== aconitate hydratase, mitochondrial-like, partial (XP_017260543.1), Kryptolebias marmoratus ==

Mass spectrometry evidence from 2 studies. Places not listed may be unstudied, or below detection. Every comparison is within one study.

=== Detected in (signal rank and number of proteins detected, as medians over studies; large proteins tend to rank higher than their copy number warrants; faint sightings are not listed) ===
brain; rank 150 of 810 (1 study)
forebrain; rank 210 of 1200 (1 study)
liver; rank 460 of 800 (1 study)